## Bacillus subtilis Uncharacterized ABC transporter ATP-binding protein YthP (ythP)

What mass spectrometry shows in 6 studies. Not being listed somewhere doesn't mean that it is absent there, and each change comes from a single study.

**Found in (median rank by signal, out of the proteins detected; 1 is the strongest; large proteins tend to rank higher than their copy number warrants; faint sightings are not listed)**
• cultured cells: #1100 of 1800 (2 studies, 1000 to 1100)

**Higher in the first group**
• 75 g/L surfactin (10 min) vs untreated [Bacillus subtilis strain 168 (KM0) cells grown in mineral salt medium]: 1.5× (n=3)
• 3% ethanol (60 min) vs untreated [Bacillus subtilis PY79 wild-type cells]: 2.3× (n=3)
• 3% ethanol (60 min) vs untreated, in stressosome deletion strain [Bacillus subtilis PY79 cells with clean deletion of rsbRA-rsbS and all other stressosome components]: 3.2× (n=3)
• 3% ethanol (60 min) vs untreated, in rsbRA/rsbS stop-codon strain [Bacillus subtilis PY79 cells with stop codons in rsbRA and rsbS and deletion of other stressosome components]: quantified only in Stop ethanol (n=3)
• ymcA deletion vs wild type, before heat shock [Bacillus subtilis cultures grown in LB medium at 37 °C]: 3.5× (n=3)
• 20 h vs 8 h of biofilm growth [pellicle biofilm of Bacillus subtilis NCIB 3610]: 2.5× (n=3)
• 32 h vs 8 h of biofilm growth [pellicle biofilm of Bacillus subtilis NCIB 3610]: 2.3× (n=3)